**DRG1 Developmentally-regulated G-protein 1 in Arabidopsis thaliana [Q9LQK0]**

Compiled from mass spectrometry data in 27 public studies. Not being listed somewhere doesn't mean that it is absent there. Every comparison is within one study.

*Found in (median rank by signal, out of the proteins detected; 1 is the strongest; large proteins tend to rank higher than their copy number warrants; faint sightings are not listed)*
root	no. 1500 of 6600 (5 studies, 1200 to 2100)
rosette	no. 1500 of 3800 (3 studies, 1500 to 2100)
seed	no. 2300 of 7800 (1 study)
embryo	no. 1200 of 1900 (1 study)
whole plant	no. 2000 of 4900 (3 studies, 1400 to 5500)
shoot	no. 2100 of 5200 (4 studies, 1900 to 2600)
leaf	no. 1800 of 3800 (2 studies, 1300 to 2300)
seedling	no. 2300 of 5000 (11 studies, middle half 1600 to 3000)
leaf epidermis (Arabidopsis thaliana with Fusarium graminearum)	no. 2000 of 3600 (1 study)
leaf epidermis	no. 2400 of 3700 (1 study)

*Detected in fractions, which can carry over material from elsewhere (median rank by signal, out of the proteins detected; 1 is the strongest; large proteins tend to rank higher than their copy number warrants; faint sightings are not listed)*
seed, monosomes	no. 1700 of 5900 (1 study)
seed, polysomes	no. 1800 of 6400 (1 study)

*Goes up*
48 h phosphate resupply vs continued phosphate starvation, in shoots of Arabidopsis thaliana seedlings: 1.7× (n=4)

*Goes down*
carbon starvation vs control with carbon, in Arabidopsis thaliana Col-0 plants: 2× (n=4)
nitrogen starvation vs control with nitrogen, in atg5 knockout, in Arabidopsis thaliana plants: 2.5× (n=4)
carbon starvation vs control with carbon, in atg8 nine-gene mutant, in Arabidopsis thaliana plants: 2.1× (n=4)
nitrogen starvation vs control with nitrogen, in atg8 nine-gene mutant, in Arabidopsis thaliana plants: 1.6× (n=4)